# Bordetella pertussis BP2269 (Xanthine/uracil family permease)

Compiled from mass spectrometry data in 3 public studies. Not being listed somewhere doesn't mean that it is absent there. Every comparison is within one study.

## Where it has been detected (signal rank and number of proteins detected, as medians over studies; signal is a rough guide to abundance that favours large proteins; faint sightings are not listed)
- cultured cells; rank 1000 of 1500 (1 study)

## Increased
- Bordetella pertussis Tohama I cultured in Steiner-Scholte medium | hfq deletion vs wild type, both in iron-replete medium | quantified only in hfq mutant iron-replete (n=4)

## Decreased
- Bordetella pertussis Tohama I cultured in Steiner-Scholte medium | iron-depleted vs iron-replete medium, hfq mutant | quantified only in hfq mutant iron-replete (n=4)
- Bordetella pertussis Tohama I cells grown in Stainer-Scholte medium | 50 mM MgSO4 modulating conditions vs non-modulating conditions, in wild type | 1.8x (n=5)